**Mus musculus Tmed9 – Transmembrane emp24 domain-containing protein 9 (entries 1 to 227 of 455)**

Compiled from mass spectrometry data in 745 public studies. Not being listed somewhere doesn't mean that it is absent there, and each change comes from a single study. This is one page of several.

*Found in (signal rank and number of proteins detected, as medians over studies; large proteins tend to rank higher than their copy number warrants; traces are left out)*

lacrimal gland	no. 97 of 1500 (1 study)
forebrain excitatory neurons	no. 220 of 4700 (1 study)
pancreatic islets	no. 250 of 5500 (7 studies, 110 to 680)
Paneth cells (Mus musculus with Salmonella enterica)	no. 250 of 4600 (1 study)
Hoxb8-derived neutrophils	no. 240 of 3900 (1 study)
gonadal white adipocytes	no. 350 of 7600 (1 study)
Paneth cells	no. 270 of 4600 (1 study)
C2C12 cells	no. 370 of 7200 (1 study)
late 1-cell embryo	no. 320 of 5200 (2 studies, 280 to 350)
MII oocytes	no. 330 of 5200 (3 studies, 250 to 660)
late 2-cell embryo	no. 330 of 5200 (2 studies, 280 to 380)
submandibular gland	no. 280 of 3900 (1 study)
dorsal root ganglion	no. 420 of 7900 (3 studies, 380 to 1700)
γδT17 cells	no. 380 of 6100 (1 study)
bone marrow inflammatory monocytes	no. 400 of 6700 (1 study)
prostate	no. 270 of 3100 (2 studies, 220 to 320)
spinal cord macrophages	no. 450 of 8400 (1 study)
femur	no. 390 of 6200 (1 study)
forearm bone	no. 400 of 6400 (1 study)
back skin dermis	no. 220 of 1900 (1 study)
intestinal epithelial cells	no. 440 of 7300 (1 study)
pelvis	no. 410 of 6100 (1 study)
hepatoma cells	no. 480 of 8600 (1 study)
liver-recruited macrophages	no. 370 of 4600 (1 study)
cancer-associated fibroblasts	no. 400 of 5500 (1 study)
calvaria	no. 380 of 4600 (1 study)
pancreatic epithelial cells	no. 410 of 5400 (1 study)
J774A.1 cells	no. 450 of 5900 (1 study)
sublingual gland	no. 370 of 3900 (1 study)
leukemia stem cells	no. 460 of 6100 (2 studies, 390 to 530)
Hoxb8 progenitor cells	no. 410 of 4800 (1 study)
calvarial osteoblasts	no. 420 of 4800 (1 study)
intestinal crypt (Paneth cell-enriched)	no. 190 of 1000 (1 study)
inhibitory forebrain neurons	no. 380 of 3800 (1 study)
mast cells	no. 510 of 6600 (1 study)
hematopoietic progenitor cells	no. 510 of 6600 (1 study)
tenocytes	no. 500 of 6200 (1 study)
ear dermis	no. 290 of 2000 (1 study)
paw skin	no. 560 of 6900 (2 studies, 510 to 610)
BMA3.1A7 cells	no. 500 of 5500 (1 study)
cultured microglia	no. 580 of 7000 (1 study)
superior mesenteric artery	no. 340 of 2400 (1 study)
pericytes	no. 510 of 5000 (1 study)
metaphase II oocytes	no. 290 of 1600 (1 study)
IMG microglial cells	no. 640 of 7700 (2 studies, 620 to 660)
stomach	no. 650 of 7700 (3 studies, 590 to 810)
splenic red pulp macrophages	no. 600 of 6400 (1 study)
thoracic aorta	no. 680 of 7900 (1 study)
heart endothelial cells	no. 220 of 820 (1 study)
subcutaneous adipose tissue	no. 720 of 8700 (1 study)
visceral adipose tissue	no. 720 of 8700 (1 study)
cecal submucosal edema	no. 350 of 2100 (1 study)
cardiac endothelial cells	no. 360 of 2100 (1 study)
skeletal muscle endothelial cells	no. 220 of 810 (1 study)
tail tendon	no. 370 of 2300 (1 study)
lung adenocarcinoma cells	no. 580 of 5500 (1 study)
RAW264.7 cells	no. 550 of 4900 (5 studies, 360 to 1300)
MIN6 cells	no. 590 of 5600 (2 studies, 200 to 980)
gonadal white adipose tissue	no. 260 of 1000 (1 study)
pulmonary artery smooth muscle cells	no. 380 of 2200 (1 study)
primary neurons	no. 800 of 9200 (1 study)
germinal vesicle oocytes	no. 520 of 3800 (2 studies, 340 to 690)
pancreatic cancer cells	no. 730 of 7100 (1 study)
liver sinusoidal endothelial cells	no. 700 of 6500 (1 study)
dentate gyrus granule cell layer	no. 540 of 3700 (1 study)
EpH4 cells	no. 370 of 1800 (1 study)
intestinal crypts	no. 560 of 4100 (1 study)
bone marrow-derived dendritic cells	no. 480 of 2900 (2 studies, 420 to 530)
subcutaneous white adipose tissue	no. 700 of 6100 (3 studies, 690 to 960)
lung fibroblasts	no. 760 of 7100 (1 study)
lymph node fibroblastic reticular cells	no. 470 of 2800 (1 study)
ovary	no. 750 of 6900 (2 studies, 560 to 940)
hematopoietic stem cells	no. 640 of 5100 (2 studies, 290 to 1000)
GT1-7 cells	no. 550 of 3700 (1 study)
natural killer cells	no. 620 of 4600 (1 study)
cardiac outflow tract	no. 720 of 6200 (1 study)
thymus	no. 810 of 7800 (3 studies, 550 to 1200)
primary myoblasts	no. 650 of 5000 (2 studies, 510 to 790)
bone marrow-derived macrophages	no. 610 of 4300 (12 studies, middle half 470 to 830)
hippocampal neurons	no. 800 of 7300 (2 studies, 680 to 940)
hippocampal CA pyramidal cell layer	no. 590 of 3800 (1 study)
primary hepatocytes	no. 680 of 4900 (2 studies, 470 to 880)
1-cell embryo	no. 430 of 2000 (2 studies, 300 to 560)
podocytes	no. 720 of 5500 (2 studies, 700 to 730)
C2C12 myotubes	no. 590 of 3700 (4 studies, 370 to 1200)
8-cell embryo	no. 430 of 1900 (4 studies, 400 to 770)
intestine	no. 860 of 7600 (3 studies, 690 to 1600)
nucleus pulposus	no. 650 of 4300 (1 study)
cortical cultures (Mus musculus with Human alphaherpesvirus 1)	no. 640 of 4100 (1 study)
large intestine	no. 860 of 7300 (1 study)
bone marrow-derived macrophages (Mus musculus with Mycobacterium avium)	no. 480 of 2100 (1 study)
hepatocytes	no. 750 of 5300 (4 studies, 490 to 1300)
renal proximal tubule cells	no. 460 of 2000 (1 study)
brain endothelial cells	no. 630 of 3700 (6 studies, 320 to 900)
oocytes	no. 470 of 2000 (7 studies, 140 to 980)
MEF cells	no. 740 of 5100 (1 study)
morula	no. 520 of 2400 (4 studies, 450 to 660)
granulosa cells	no. 600 of 3200 (1 study)
peritoneal macrophages	no. 880 of 6800 (1 study)
MutuDC cells	no. 860 of 6400 (1 study)
4-cell embryo	no. 450 of 1700 (4 studies, 290 to 610)
bone marrow-derived dendritic cells (Mus musculus with Murine coronavirus)	no. 550 of 2600 (1 study)
cortical cultures	no. 710 of 4200 (1 study)
gastric epithelial cells	no. 740 of 4400 (1 study)
activated T cells	no. 540 of 2300 (1 study)
glomeruli	no. 1100 of 9700 (1 study)
peritoneal mast cells	no. 780 of 4700 (1 study)
astrocytes	no. 950 of 6800 (2 studies, 890 to 1000)
spermatocytes	no. 960 of 7000 (1 study)
abscess interface (Mus musculus with Staphylococcus aureus)	no. 540 of 2200 (1 study)
bone marrow	no. 920 of 6200 (3 studies, 720 to 1200)
skin	no. 600 of 2600 (4 studies, 440 to 770)
2-cell embryo	no. 500 of 1800 (2 studies, 380 to 620)
BV-2 cells	no. 910 of 6000 (5 studies, 700 to 1600)
Hoxb8-derived macrophages	no. 850 of 5100 (2 studies, 300 to 1400)
dorsal root ganglion macrophages	no. 520 of 1900 (1 study)
CD4+ T cells	no. 940 of 6100 (9 studies, middle half 710 to 2200)
N9 microglia	no. 960 of 6300 (1 study)
cortical thymic epithelial cells	no. 660 of 2900 (1 study)
embryonic fibroblasts	no. 840 of 4800 (26 studies, middle half 590 to 1200)
bEnd.3 cells	no. 890 of 5300 (2 studies, 540 to 1200)
lung endothelial cells	no. 370 of 900 (1 study)
cortical astrocytes	no. 990 of 6500 (1 study)
colon epithelium (Mus musculus with Citrobacter rodentium)	no. 980 of 6300 (1 study)
alveolar macrophages	no. 780 of 4000 (1 study)
colon	no. 730 of 3400 (11 studies, middle half 660 to 850)
spleen	no. 1000 of 6300 (12 studies, middle half 830 to 1400)
gonadal adipose tissue	no. 1000 of 6400 (1 study)
lung	no. 950 of 5700 (19 studies, middle half 780 to 1400)
microglia	no. 950 of 5600 (10 studies, middle half 400 to 1100)
blood myeloid cells	no. 1000 of 6000 (1 study)
kidney tubules	no. 1000 of 6100 (2 studies, 900 to 1100)
cytotoxic T cells	no. 1100 of 6600 (5 studies, 460 to 1400)
full-grown oocytes	no. 750 of 3200 (2 studies, 580 to 910)
forepaw	no. 780 of 3500 (1 study)
osteoclasts	no. 780 of 3400 (1 study)
mammary xenograft tumor (Homo sapiens with Mus musculus)	no. 1200 of 8100 (1 study)
spermatogonia	no. 1000 of 5900 (2 studies, 940 to 1100)
kidney glomerulus	no. 1300 of 8800 (1 study)
Y1 cells	no. 790 of 3400 (1 study)
spleen B cells	no. 1100 of 5900 (2 studies, 1000 to 1100)
synovial fluid cells	no. 770 of 3100 (1 study)
immortalized macrophages	no. 810 of 3400 (2 studies, 500 to 1100)
epididymal white adipose tissue	no. 960 of 4800 (5 studies, 510 to 1900)
pancreas	no. 1200 of 7000 (3 studies, 680 to 1400)
3T3-L1 adipocytes	no. 760 of 3000 (1 study)
intestinal villus	no. 450 of 1000 (1 study)
Neuro-2a cells	no. 1000 of 5200 (4 studies, 380 to 1400)
periodontal ligament	no. 320 of 500 (1 study)
bone marrow neutrophils	no. 860 of 3700 (4 studies, 330 to 1900)
embryo	no. 1000 of 5400 (2 studies, 520 to 1600)
small intestine	no. 1100 of 6000 (2 studies, 1000 to 1200)
brown adipose tissue	no. 970 of 4500 (8 studies, middle half 870 to 1000)
back skin	no. 870 of 3600 (1 study)
peritoneal exudate cells	no. 1000 of 4700 (1 study)
small intestine epithelium	no. 950 of 4200 (2 studies, 500 to 1400)
CD8+ T cells	no. 1200 of 6500 (15 studies, middle half 790 to 1300)
Hepa 1-6 cells	no. 1100 of 6100 (2 studies, 1100 to 1200)
macrophages	no. 1100 of 5500 (2 studies, 310 to 1900)
sperm	no. 960 of 4200 (3 studies, 500 to 1000)
aortic arch	no. 650 of 1900 (2 studies, 240 to 1100)
fetal liver HSPCs	no. 910 of 3800 (1 study)
intestinal organoids	no. 1000 of 4600 (3 studies, 860 to 1100)
jejunum	no. 1100 of 5400 (3 studies, 570 to 1700)
head	no. 1100 of 5800 (1 study)
Purkinje cells	no. 770 of 2600 (1 study)
blood progenitor cells	no. 1400 of 8300 (1 study)
cortical GFP-negative cells	no. 950 of 3900 (2 studies, 790 to 1100)
blastocyst	no. 990 of 4300 (4 studies, 640 to 1500)
lineage-negative bone marrow cells	no. 980 of 4000 (1 study)
NCU10K cells	no. 930 of 3600 (1 study)
T-cell blasts	no. 1000 of 4100 (1 study)
LM3 cells	no. 1200 of 5800 (1 study)
monocytic MDSCs	no. 680 of 1900 (1 study)
marginal zone B cells	no. 1100 of 4900 (1 study)
splenic marginal zone B cells	no. 1100 of 4900 (1 study)
skeletal muscle	no. 970 of 3600 (13 studies, middle half 730 to 1600)
round spermatids	no. 1300 of 6100 (2 studies, 1000 to 1500)
liver	no. 1100 of 4800 (89 studies, middle half 850 to 1400)
E0771 cells	no. 1300 of 6000 (1 study)
retina	no. 1100 of 4500 (12 studies, middle half 910 to 1900)
intestinal smooth muscle	no. 500 of 960 (1 study)
neural retina	no. 1300 of 6200 (2 studies, 1100 to 1400)
embryonic cerebral cortex	no. 1300 of 6200 (2 studies, 680 to 1900)
aorta	no. 990 of 3600 (5 studies, 320 to 1600)
MH22a cells	no. 1300 of 6300 (1 study)
sciatic nerve	no. 1200 of 5500 (6 studies, 590 to 2000)
mixed forebrain culture	no. 960 of 3300 (1 study)
mesangial cells	no. 990 of 3500 (1 study)
mIMCD-3 cells	no. 1200 of 5100 (2 studies, 570 to 1900)
cone photoreceptors	no. 570 of 1100 (1 study)
skeletal muscle fibers	no. 740 of 1800 (1 study)
muscle stem cells	no. 1300 of 5900 (2 studies, 760 to 1900)
small cell lung cancer cells	no. 1300 of 5700 (1 study)
ileum	no. 1100 of 3800 (2 studies, 590 to 1600)
bone marrow monocytes	no. 1100 of 4100 (1 study)
saliva	no. 920 of 2700 (1 study)
T cells	no. 1400 of 6100 (3 studies, 640 to 1900)
cortical neurons	no. 1200 of 4900 (9 studies, middle half 740 to 1500)
blood basophils	no. 1100 of 3700 (1 study)
retinal progenitor cells	no. 1200 of 4700 (1 study)
cerebellum	no. 1400 of 6000 (7 studies, 1100 to 2700)
AML12 cells	no. 1200 of 4100 (3 studies, 750 to 1200)
naive CD4+ T cells	no. 1100 of 3800 (3 studies, 960 to 1800)
activated B cells	no. 1600 of 7800 (2 studies, 1500 to 1700)
proximal colon	no. 1400 of 5900 (1 study)
neural stem cells	no. 1200 of 4000 (3 studies, 990 to 1800)
testis	no. 1400 of 5200 (9 studies, middle half 740 to 1800)
NIH-3T3 cells	no. 1400 of 5300 (6 studies, 750 to 2600)
lung neutrophils	no. 1200 of 4000 (2 studies, 970 to 1400)
right ventricle	no. 1300 of 4900 (3 studies, 1000 to 2500)
right atrium	no. 1400 of 5500 (2 studies, 1100 to 1700)
Ba/F3 cells	no. 1400 of 4900 (3 studies, 1200 to 2100)
hypothalamus	no. 1500 of 6300 (5 studies, 1300 to 1900)
distal colon	no. 1500 of 6000 (1 study)
colon epithelial cells	no. 1300 of 4700 (5 studies, 390 to 2000)
glomerulus	no. 1300 of 4200 (5 studies, 720 to 2200)
reprogrammed hepatocytes	no. 1200 of 3800 (1 study)
neuroblastoma tumor	no. 1800 of 8200 (2 studies, 1300 to 2200)
soleus muscle	no. 1400 of 4800 (5 studies, 770 to 1700)
Th17 cells	no. 1300 of 4600 (2 studies, 1100 to 1600)
adipose tissue	no. 1600 of 6500 (1 study)
kidney cortex	no. 840 of 1800 (1 study)
left atrium	no. 1500 of 5300 (2 studies, 1300 to 1700)
suprachiasmatic nucleus	no. 780 of 1500 (1 study)
glomerular endothelial cells	no. 1300 of 4000 (1 study)
kidney abscess (Mus musculus with Staphylococcus aureus)	no. 920 of 2100 (1 study)